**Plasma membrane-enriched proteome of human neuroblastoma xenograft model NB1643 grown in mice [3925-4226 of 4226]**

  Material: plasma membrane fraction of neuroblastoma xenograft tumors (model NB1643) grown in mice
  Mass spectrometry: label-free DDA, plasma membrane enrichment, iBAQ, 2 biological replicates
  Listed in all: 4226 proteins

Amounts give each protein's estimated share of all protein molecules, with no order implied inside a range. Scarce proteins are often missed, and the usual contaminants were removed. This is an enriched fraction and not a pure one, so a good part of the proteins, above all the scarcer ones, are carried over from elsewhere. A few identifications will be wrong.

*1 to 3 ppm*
AATF (Protein AATF): usual location: nucleus and nucleolus; ABCB10 (ATP-binding cassette sub-family B member 10, mitochondrial): usual location: mitochondrion; ABCD1 (ATP-binding cassette sub-family D member 1): usual location: peroxisome and mitochondrion; ADCY7 (Adenylate cyclase type 7): usual location: membrane; AGO2 (Protein argonaute-2): usual location: cytoplasm and p-body; ANKS1A (Ankyrin repeat and SAM domain-containing protein 1A): usual location: cytoplasm and cell projection; ARFGEF1 (Brefeldin A-inhibited guanine nucleotide-exchange protein 1): usual location: cytoplasm and perinuclear region; ARHGAP23 (Rho GTPase-activating protein 23); BMPR1B (Bone morphogenetic protein receptor type-1B): usual location: cell membrane; C17orf75 (Protein Njmu-R1): usual location: Golgi and cytoplasmic vesicle; CAMSAP1 (Calmodulin-regulated spectrin-associated protein 1): usual location: cytoplasm and cytoskeleton; CFDP1 (Craniofacial development protein 1): usual location: chromosome and centromere; CNTNAP4 (Contactin-associated protein-like 4): usual location: presynaptic cell membrane; COIL (Coilin): usual location: nucleus and cajal body; DDX42 (ATP-dependent RNA helicase DDX42): usual location: cytoplasm and nucleus; DMXL2 (DmX-like protein 2): usual location: cytoplasmic vesicle and secretory vesicle.
DNAJC16 (DnaJ homolog subfamily C member 16): usual location: endoplasmic reticulum; DOP1B (Protein DOP1B): usual location: early endosome membrane and Golgi; DRG2 (Developmentally-regulated GTP-binding protein 2): usual location: nucleus and cytoplasm; ERMP1 (Endoplasmic reticulum metallopeptidase 1): usual location: endoplasmic reticulum; GALNT11 (Polypeptide N-acetylgalactosaminyltransferase 11): usual location: Golgi; GGA3 (ADP-ribosylation factor-binding protein GGA3): usual location: Golgi and endosome membrane; GRK2 (Beta-adrenergic receptor kinase 1): usual location: cytoplasm and cell membrane; GYS1 (Glycogen [starch] synthase, muscle); HCN4 (Potassium/sodium hyperpolarization-activated cyclic nucleotide-gated channel 4): usual location: cell membrane; HERPUD1 (Homocysteine-responsive endoplasmic reticulum-resident ubiquitin-like domain member 1 protein): usual location: endoplasmic reticulum; HID1 (Protein HID1): usual location: cytoplasm and Golgi; ITGB5 (Integrin beta-5): usual location: cell membrane; KBTBD11 (Kelch repeat and BTB domain-containing protein 11); LRBA (Lipopolysaccharide-responsive and beige-like anchor protein): usual location: cell membrane and endoplasmic reticulum; LRFN4 (Leucine-rich repeat and fibronectin type-III domain-containing protein 4): usual location: membrane; MAD1L1 (Mitotic spindle assembly checkpoint protein MAD1): usual location: nucleus and chromosome.
MAP2K4 (Dual specificity mitogen-activated protein kinase kinase 4): usual location: cytoplasm and nucleus; MCMBP (Mini-chromosome maintenance complex-binding protein): usual location: nucleus; MEGF9 (Multiple epidermal growth factor-like domains protein 9): usual location: membrane; MMP14 (Matrix metalloproteinase-14): usual location: cell membrane and melanosome; MON2 (Protein MON2 homolog): usual location: early endosome membrane; MSH3 (DNA mismatch repair protein Msh3); MTMR2 (Phosphatidylinositol-3,5-bisphosphate 3-phosphatase MTMR2): usual location: cytoplasm and early endosome membrane; NBR1 (Next to BRCA1 gene 1 protein): usual location: cytoplasm and cytoplasmic vesicle; NEFL (Neurofilament light polypeptide): usual location: cell projection and axon; NFASC (Neurofascin): usual location: cell membrane and cell junction; PALM3 (Paralemmin-3): usual location: cytoplasm and cell membrane; PARD3 (Partitioning defective 3 homolog): usual location: cytoplasm and endomembrane system; PCIF1 (mRNA (2'-O-methyladenosine-N(6)-)-methyltransferase): usual location: nucleus; PES1 (Pescadillo homolog): usual location: nucleus and nucleolus; PI4KA (Phosphatidylinositol 4-kinase alpha): usual location: cytoplasm and cell membrane; PIGQ (Phosphatidylinositol N-acetylglucosaminyltransferase subunit Q): usual location: membrane.
PIK3C3 (Phosphatidylinositol 3-kinase catalytic subunit type 3): usual location: midbody and late endosome; PLEKHH3 (Pleckstrin homology domain-containing family H member 3); POLG (DNA polymerase subunit gamma-1): usual location: mitochondrion; PRC1 (Protein regulator of cytokinesis 1): usual location: nucleus and cytoplasm; PRORP (Mitochondrial ribonuclease P catalytic subunit): usual location: mitochondrion; PTCD3 (Small ribosomal subunit protein mS39): usual location: mitochondrion; RB1 (Retinoblastoma-associated protein): usual location: nucleus and cytoplasm; RECK (Reversion-inducing cysteine-rich protein with Kazal motifs): usual location: cell membrane; REPIN1 (DNA-binding protein REPIN1): usual location: nucleus and cytoplasm; RIF1 (Telomere-associated protein RIF1): usual location: nucleus and chromosome; RPRD2 (Regulation of nuclear pre-mRNA domain-containing protein 2); RSF1 (Remodeling and spacing factor 1): usual location: nucleus; SCAF8 (SR-related and CTD-associated factor 8): usual location: nucleus; SCN9A (Sodium channel protein type 9 subunit alpha): usual location: cell membrane and cell projection; SEMA4B (Semaphorin-4B): usual location: membrane; SLC33A1 (Acetyl-coenzyme A transporter 1): usual location: endoplasmic reticulum.
SMARCC1 (SWI/SNF complex subunit SMARCC1): usual location: nucleus and cytoplasm; STK16 (Serine/threonine-protein kinase 16): usual location: cytoplasm and perinuclear region; SUN1 (SUN domain-containing protein 1): usual location: nucleus; TAF6L (TAF6-like RNA polymerase II p300/CBP-associated factor-associated factor 65 kDa subunit 6L): usual location: nucleus; TBC1D9B (TBC1 domain family member 9B): usual location: membrane; TCERG1 (Transcription elongation regulator 1): usual location: nucleus; TFIP11 (Tuftelin-interacting protein 11): usual location: cytoplasm and nucleus; TMEM132C (Transmembrane protein 132C): usual location: membrane; UNK (RING finger protein unkempt homolog): usual location: cytoplasm; USP19 (Ubiquitin carboxyl-terminal hydrolase 19): usual location: endoplasmic reticulum; VPS8 (Vacuolar protein sorting-associated protein 8 homolog): usual location: early endosome; WDR81 (WD repeat-containing protein 81): usual location: early endosome membrane and late endosome membrane; XPC (DNA repair protein complementing XP-C cells): usual location: nucleus and chromosome; XPR1 (Solute carrier family 53 member 1): usual location: cell membrane; ZFR (Zinc finger RNA-binding protein): usual location: nucleus and cytoplasm; ZZEF1 (Zinc finger ZZ-type and EF-hand domain-containing protein 1).

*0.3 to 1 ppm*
ABCA2 (ATP-binding cassette sub-family A member 2): usual location: endosome membrane and lysosome; ABCB11 (Bile salt export pump): usual location: apical cell membrane and recycling endosome membrane; ABCC10 (ATP-binding cassette sub-family C member 10): usual location: cell membrane and basolateral cell membrane; ABL2 (Tyrosine-protein kinase ABL2): usual location: cytoplasm and cytoskeleton; ABLIM1 (Actin-binding LIM protein 1): usual location: cytoplasm and cytoskeleton; ACIN1 (Apoptotic chromatin condensation inducer in the nucleus): usual location: nucleus and nucleoplasm; ACOX3 (Peroxisomal acyl-coenzyme A oxidase 3): usual location: peroxisome; ACVR2B (Activin receptor type-2B): usual location: cell membrane; ADAM9 (Disintegrin and metalloproteinase domain-containing protein 9): usual location: cell membrane and secreted; ADAMTS4 (A disintegrin and metalloproteinase with thrombospondin motifs 4): usual location: secreted and extracellular space; ADGRF5 (Adhesion G protein-coupled receptor F5): usual location: cell membrane; AFG2A (ATPase family gene 2 protein homolog A): usual location: cytoplasm and mitochondrion; AKAP13 (A-kinase anchor protein 13): usual location: cytoplasm and cytosol; AKAP9 (A-kinase anchor protein 9): usual location: Golgi and cytoplasm; ALDH1L2 (Mitochondrial 10-formyltetrahydrofolate dehydrogenase): usual location: mitochondrion; ANKHD1 (Ankyrin repeat and KH domain-containing protein 1): usual location: cytoplasm; ANKRD44 (Serine/threonine-protein phosphatase 6 regulatory ankyrin repeat subunit B); APLP1 (Amyloid beta precursor like protein 1): usual location: cell membrane and cytoplasm; ARHGAP29 (Rho GTPase-activating protein 29); ARHGEF28 (Rho guanine nucleotide exchange factor 28): usual location: cytoplasm and cell membrane; ARID1B (AT-rich interactive domain-containing protein 1B): usual location: nucleus; ASTN2 (Astrotactin-2): usual location: membrane and perikaryon; ATRX (Transcriptional regulator ATRX): usual location: nucleus and chromosome; BAZ1A (Bromodomain adjacent to zinc finger domain protein 1A): usual location: nucleus; BCAS3 (BCAS3 microtubule associated cell migration factor): usual location: nucleus and cytoplasm; BCKDHA (2-oxoisovalerate dehydrogenase subunit alpha, mitochondrial): usual location: mitochondrion; BIRC6 (Dual E2 ubiquitin-conjugating enzyme/E3 ubiquitin-protein ligase BIRC6): usual location: Golgi and endosome; CARMIL2 (Capping protein, Arp2/3 and myosin-I linker protein 2): usual location: cytoplasm and cytoskeleton; CC2D1A (Coiled-coil and C2 domain-containing protein 1A): usual location: cytoplasm and nucleus; CCDC168 (Leucine-rich repeat transmembrane protein CCDC168): usual location: membrane.
CDC27 (Cell division cycle protein 27 homolog): usual location: nucleus and cytoplasm; CDC42BPA (Serine/threonine-protein kinase MRCK alpha): usual location: cytoplasm and cell projection; CDC7 (Cell division cycle 7-related protein kinase): usual location: nucleus; CEP290 (Centrosomal protein of 290 kDa): usual location: cytoplasm and cytoskeleton; CLIP2 (CAP-Gly domain-containing linker protein 2): usual location: cytoplasm and cytoskeleton; CNNM1 (Metal transporter CNNM1): usual location: cell membrane; CNTN4 (Contactin-4): usual location: cell membrane and secreted; COG5 (Conserved oligomeric Golgi complex subunit 5): usual location: cytoplasm and cytosol; COL4A2 (Collagen alpha-2(IV) chain): usual location: secreted and extracellular space; CPSF1 (Cleavage and polyadenylation specificity factor subunit 1): usual location: nucleus and nucleoplasm; CREBBP (CREB-binding protein): usual location: cytoplasm and nucleus; CWC22 (Pre-mRNA-splicing factor CWC22 homolog): usual location: nucleus; DCBLD2 (Discoidin, CUB and LCCL domain-containing protein 2): usual location: membrane; DCP1B (mRNA-decapping enzyme 1B): usual location: cytoplasm and nucleus; DDX24 (ATP-dependent RNA helicase DDX24): usual location: cytoplasm and nucleus; DDX59 (Probable ATP-dependent RNA helicase DDX59): usual location: cytoplasm and nucleus; DHX36 (ATP-dependent DNA/RNA helicase DHX36): usual location: nucleus and cytoplasm; DIS3L2 (DIS3-like exonuclease 2): usual location: cytoplasm and p-body; DLG2 (Disks large homolog 2): usual location: cell membrane and postsynaptic density; DNAJB12 (DnaJ homolog subfamily B member 12): usual location: endoplasmic reticulum and nucleus; DOCK4 (Dedicator of cytokinesis protein 4): usual location: cell membrane and cell projection; DZIP3 (E3 ubiquitin-protein ligase DZIP3): usual location: cytoplasm; EFNB2 (Ephrin-B2): usual location: cell membrane and cell junction; EIF4G3 (Eukaryotic translation initiation factor 4 gamma 3); ELMO1 (Engulfment and cell motility protein 1): usual location: cytoplasm and cell membrane; ELMO2 (Engulfment and cell motility protein 2): usual location: cytoplasm and cytosol; EPHB3 (Ephrin type-B receptor 3): usual location: cell membrane and cell projection; EXOC3 (Exocyst complex component 3): usual location: cytoplasm and perinuclear region; EXOSC10 (Exosome complex component 10): usual location: cytoplasm and nucleus; FANCI (Fanconi anemia group I protein): usual location: nucleus and cytoplasm.
FAT1 (Protocadherin Fat 1): usual location: cell membrane and nucleus; FAT4 (Protocadherin Fat 4): usual location: membrane; FMN2 (Formin-2): usual location: cytoplasm and cytoskeleton; FMNL3 (Formin-like protein 3): usual location: cytoplasm and cell membrane; FRMD4B (FERM domain-containing protein 4B): usual location: cytoplasm and cytoskeleton; FRYL (Protein furry homolog-like); FYCO1 (FYVE and coiled-coil domain-containing protein 1): usual location: cytoplasmic vesicle and autophagosome; GPKOW (G-patch domain and KOW motifs-containing protein): usual location: nucleus; GRM7 (Metabotropic glutamate receptor 7): usual location: cell membrane; GSTCD (Glutathione S-transferase C-terminal domain-containing protein): usual location: cytoplasm; GTF2F2 (General transcription factor IIF subunit 2): usual location: nucleus; GTF3C3 (General transcription factor 3C polypeptide 3): usual location: nucleus; HAUS5 (HAUS augmin-like complex subunit 5): usual location: cytoplasm and cytoskeleton; HEG1 (Protein HEG homolog 1): usual location: cell membrane and cell junction; HERC2 (E3 ubiquitin-protein ligase HERC2): usual location: cytoplasm and cytoskeleton; IDE (Insulin-degrading enzyme): usual location: cytoplasm and cytosol; IFT81 (Intraflagellar transport protein 81 homolog): usual location: cell projection and cilium; ITGA5 (Integrin alpha-5): usual location: cell membrane and cell junction; ITPR2 (Inositol 1,4,5-trisphosphate-gated calcium channel ITPR2): usual location: endoplasmic reticulum and cytoplasmic vesicle; ITPR3 (Inositol 1,4,5-trisphosphate-gated calcium channel ITPR3): usual location: endoplasmic reticulum and cytoplasmic vesicle; JAG1 (Protein jagged-1): usual location: membrane and cell membrane; KIF3A (Kinesin-like protein KIF3A): usual location: cytoplasm and cytoskeleton; LAMC1 (Laminin subunit gamma-1): usual location: secreted and extracellular space; LARP7 (La-related protein 7): usual location: nucleus and nucleoplasm; LARS2 (Leucine--tRNA ligase, mitochondrial): usual location: mitochondrion; LIMCH1 (LIM and calponin homology domains-containing protein 1): usual location: cytoplasm and cytoskeleton; LPCAT3 (Lysophospholipid acyltransferase 5): usual location: endoplasmic reticulum; LRFN2 (Leucine-rich repeat and fibronectin type-III domain-containing protein 2): usual location: membrane and synapse; LRP5 (Low-density lipoprotein receptor-related protein 5): usual location: membrane and endoplasmic reticulum; LRRTM2 (Leucine-rich repeat transmembrane neuronal protein 2): usual location: cell membrane and postsynaptic cell membrane.
LRSAM1 (E3 ubiquitin-protein ligase LRSAM1): usual location: cytoplasm; LTN1 (E3 ubiquitin-protein ligase listerin): usual location: cytoplasm and cytosol; MADD (MAP kinase-activating death domain protein): usual location: cell membrane and cytoplasm; MAGI2 (Membrane-associated guanylate kinase, WW and PDZ domain-containing protein 2): usual location: cytoplasm and late endosome; MAGI3 (Membrane-associated guanylate kinase, WW and PDZ domain-containing protein 3): usual location: cell membrane and cell junction; MAP1A (Microtubule-associated protein 1A): usual location: cytoplasm and cytoskeleton; MAP4K5 (Mitogen-activated protein kinase kinase kinase kinase 5): usual location: cytoplasm; MAZ (Myc-associated zinc finger protein): usual location: nucleus; MDC1 (Mediator of DNA damage checkpoint protein 1): usual location: nucleus and chromosome; MEGF8 (Multiple epidermal growth factor-like domains protein 8): usual location: membrane; METTL16 (RNA N(6)-adenosine-methyltransferase METTL16): usual location: nucleus and cytoplasm; MICAL3 ([F-actin]-monooxygenase MICAL3): usual location: cytoplasm and cell cortex; MRPS5 (Small ribosomal subunit protein uS5m): usual location: mitochondrion; MTMR4 (Phosphatidylinositol-3,5-bisphosphate 3-phosphatase MTMR4): usual location: early endosome membrane and recycling endosome membrane; MYCBP2 (E3 ubiquitin-protein ligase MYCBP2): usual location: nucleus and cell projection; NEK3 (Serine/threonine-protein kinase Nek3): usual location: cytoplasm and cell projection; NEK9 (Serine/threonine-protein kinase Nek9): usual location: cytoplasm and nucleus; NES (Nestin); NISCH (Nischarin): usual location: cell membrane and cytoplasm; NT5E (5'-nucleotidase): usual location: cell membrane; ORC3 (Origin recognition complex subunit 3): usual location: nucleus and chromosome; PATZ1 (POZ-, AT hook-, and zinc finger-containing protein 1): usual location: nucleus; PDCD11 (Protein RRP5 homolog): usual location: nucleus and nucleolus; PDIA5 (Protein disulfide-isomerase A5): usual location: endoplasmic reticulum; PDPR (Pyruvate dehydrogenase phosphatase regulatory subunit, mitochondrial): usual location: mitochondrion; PHIP (PH-interacting protein): usual location: nucleus; PHLDB1 (Pleckstrin homology-like domain family B member 1); PIK3C2A (Phosphatidylinositol 4-phosphate 3-kinase C2 domain-containing subunit alpha): usual location: cell membrane and cytoplasmic vesicle; PIK3R1 (Phosphatidylinositol 3-kinase regulatory subunit alpha); PKN2 (Serine/threonine-protein kinase N2): usual location: cytoplasm and nucleus.
PLEKHA5 (Pleckstrin homology domain-containing family A member 5): usual location: cytoplasm; PLS1 (Plastin-1): usual location: cytoplasm and cell projection; PLTP (Phospholipid transfer protein): usual location: secreted and nucleus; PLXND1 (Plexin-D1): usual location: cell membrane and cell projection; PMPCA (Mitochondrial-processing peptidase subunit alpha): usual location: mitochondrion; PMPCB (Mitochondrial-processing peptidase subunit beta): usual location: mitochondrion; POLA1 (DNA polymerase alpha catalytic subunit): usual location: nucleus and cytoplasm; POLR2A (DNA-directed RNA polymerase II subunit RPB1): usual location: nucleus and cytoplasm; PPP1R21 (Protein phosphatase 1 regulatory subunit 21): usual location: early endosome; PRKCE (Protein kinase C epsilon type): usual location: cytoplasm and cytoskeleton; PWP2 (Periodic tryptophan protein 2 homolog): usual location: nucleus and nucleolus; QTRT1 (Queuine tRNA-ribosyltransferase catalytic subunit 1): usual location: cytoplasm and mitochondrion; RASA4/RASA4B (Ras GTPase-activating protein 4): usual location: cytoplasm and cytosol; REPS1 (RalBP1-associated Eps domain-containing protein 1): usual location: membrane and clathrin-coated pit; RGS12 (Regulator of G-protein signaling 12): usual location: nucleus and cytoplasm; RICTOR (Rapamycin-insensitive companion of mTOR): usual location: cell membrane and endoplasmic reticulum; ROBO1 (Roundabout homolog 1): usual location: cell membrane and cell projection; ROCK2 (Rho-associated protein kinase 2): usual location: cytoplasm and cell membrane; RSBN1 (Lysine-specific demethylase 9): usual location: nucleus; RYR1 (Ryanodine receptor 1): usual location: sarcoplasmic reticulum membrane; SBNO1 (Protein strawberry notch homolog 1): usual location: nucleus; SDK2 (Protein sidekick-2): usual location: cell membrane and synapse; SESTD1 (SEC14 domain and spectrin repeat-containing protein 1); SETX (Probable helicase senataxin): usual location: nucleus and nucleoplasm; SLC20A2 (Sodium-dependent phosphate transporter 2): usual location: cell membrane and apical cell membrane; SLC26A11 (Sodium-independent sulfate anion transporter): usual location: cell membrane and lysosome; SRSF4 (Serine/arginine-rich splicing factor 4): usual location: nucleus; SUGP2 (SURP and G-patch domain-containing protein 2): usual location: nucleus; SUPV3L1 (ATP-dependent RNA helicase SUPV3L1, mitochondrial): usual location: nucleus and mitochondrion; SZT2 (KICSTOR complex protein SZT2): usual location: lysosome and peroxisome.
TGFBRAP1 (Transforming growth factor-beta receptor-associated protein 1): usual location: cytoplasm and early endosome; TIMELESS (Protein timeless homolog): usual location: nucleus and chromosome; TNC (Tenascin): usual location: secreted and extracellular space; TNIP1 (TNFAIP3-interacting protein 1): usual location: cytoplasm and nucleus; TNS3 (Tensin-3): usual location: cell junction and focal adhesion; TPCN1 (Two pore channel protein 1): usual location: lysosome and endosome membrane; TRAF2 (TNF receptor-associated factor 2): usual location: cytoplasm; TRAFD1 (TRAF-type zinc finger domain-containing protein 1); TRAPPC11 (Trafficking protein particle complex subunit 11): usual location: Golgi; TRIM24 (Transcription intermediary factor 1-alpha): usual location: nucleus and cytoplasm; TRMT1L (tRNA (guanine(27)-N(2))-dimethyltransferase): usual location: nucleus and nucleolus; TRMT6 (tRNA (adenine(58)-N(1))-methyltransferase non-catalytic subunit TRM6): usual location: nucleus; TSC2 (Tuberin): usual location: lysosome and cytoplasm; TTC17 (Tetratricopeptide repeat protein 17): usual location: cytoplasm and cell membrane; TUBGCP5 (Gamma-tubulin complex component 5): usual location: cytoplasm and cytoskeleton; TUT4 (Terminal uridylyltransferase 4): usual location: nucleus and cytoplasm; UBE3C (Ubiquitin-protein ligase E3C); UNC13B (Protein unc-13 homolog B): usual location: cytoplasm and membrane; USP32 (Ubiquitin carboxyl-terminal hydrolase 32): usual location: Golgi; USP33 (Ubiquitin carboxyl-terminal hydrolase 33): usual location: cytoplasm and perinuclear region; USP47 (Ubiquitin carboxyl-terminal hydrolase 47): usual location: cytoplasm; VCAN (Versican core protein): usual location: secreted and extracellular space; VPS39 (Vam6/Vps39-like protein): usual location: cytoplasm and lysosome; VPS41 (Vacuolar protein sorting-associated protein 41 homolog): usual location: endosome membrane and late endosome membrane; VPS50 (Syndetin): usual location: recycling endosome and membrane; VPS51 (Vacuolar protein sorting-associated protein 51 homolog): usual location: Golgi and recycling endosome; WASHC4 (WASH complex subunit 4): usual location: early endosome; WDR43 (WD repeat-containing protein 43): usual location: nucleus and nucleolus; XRN1 (5'-3' exoribonuclease 1): usual location: cytoplasm; ZC3H11A (Zinc finger CCCH domain-containing protein 11A): usual location: nucleus.
ZNF330 (Zinc finger protein 330): usual location: nucleus and nucleolus; ZNF638 (Zinc finger protein 638): usual location: nucleus.

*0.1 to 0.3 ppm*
ADCY9 (Adenylate cyclase type 9): usual location: cell membrane; AGTPBP1 (Cytosolic carboxypeptidase 1): usual location: cytoplasm and cytosol; APC (Adenomatous polyposis coli protein): usual location: cell junction and adherens junction; APC2 (Adenomatous polyposis coli protein 2): usual location: cytoplasm and cytoskeleton; BLTP1 (Bridge-like lipid transfer protein family member 1): usual location: cell membrane and endoplasmic reticulum; BSN (Protein bassoon): usual location: cytoplasm and presynaptic active zone; CLUH (Clustered mitochondria protein homolog): usual location: cytoplasm and cytoplasmic granule; CTR9 (RNA polymerase-associated protein CTR9 homolog): usual location: nucleus; DPYD (Dihydropyrimidine dehydrogenase [NADP(+)]): usual location: cytoplasm.
DYNC2H1 (Cytoplasmic dynein 2 heavy chain 1): usual location: cytoplasm and cytoskeleton; FAM120A (Constitutive coactivator of PPAR-gamma-like protein 1): usual location: cytoplasm and cell membrane; FRY (Protein furry homolog): usual location: cytoplasm and cytoskeleton; GCC2 (GRIP and coiled-coil domain-containing protein 2): usual location: cytoplasm and Golgi; GFM2 (Ribosome-releasing factor 2, mitochondrial): usual location: mitochondrion; GOLGA3 (Golgin subfamily A member 3): usual location: cytoplasm and Golgi; HEATR1 (HEAT repeat-containing protein 1): usual location: nucleus and nucleolus; HERC1 (Probable E3 ubiquitin-protein ligase HERC1): usual location: membrane and cytoplasm; IWS1 (Protein IWS1 homolog): usual location: nucleus.
LAMA5 (Laminin subunit alpha-5): usual location: secreted and extracellular space; LRPAP1 (Alpha-2-macroglobulin receptor-associated protein): usual location: rough endoplasmic reticulum lumen and endoplasmic reticulum; MKI67 (Proliferation marker protein Ki-67): usual location: chromosome and nucleus; MYEF2 (Myelin expression factor 2): usual location: nucleus; PCLO (Protein piccolo): usual location: presynaptic active zone; PDZD4 (PDZ domain-containing protein 4): usual location: cytoplasm and cell cortex; POLR1A (DNA-directed RNA polymerase I subunit RPA1): usual location: nucleus and nucleolus; RB1CC1 (RB1-inducible coiled-coil protein 1): usual location: nucleus and cytoplasm; RBM15 (RNA-binding protein 15): usual location: nucleus and nucleoplasm.
SIRPA (Tyrosine-protein phosphatase non-receptor type substrate 1): usual location: membrane; SPRY4 (Protein sprouty homolog 4): usual location: cytoplasm and cell projection; SUPT6H (Transcription elongation factor SPT6): usual location: nucleus; TACC2 (Transforming acidic coiled-coil-containing protein 2): usual location: cytoplasm and nucleus; TRAF6 (TNF receptor-associated factor 6): usual location: cytoplasm and cell cortex; VIRMA (Protein virilizer homolog): usual location: nucleus and nucleoplasm; WDHD1 (WD repeat and HMG-box DNA-binding protein 1): usual location: nucleus and nucleoplasm; ZMYND8 (MYND-type zinc finger-containing chromatin reader ZMYND8): usual location: nucleus and chromosome.

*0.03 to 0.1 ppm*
ILKAP (Integrin-linked kinase-associated serine/threonine phosphatase 2C): usual location: cytoplasm; RIMS2 (Regulating synaptic membrane exocytosis protein 2): usual location: cell membrane and synapse; SACS (Sacsin): usual location: cytoplasm; SLC38A10 (Solute carrier family 38 member 10): usual location: membrane; TSC1 (Hamartin): usual location: lysosome and cytoplasm.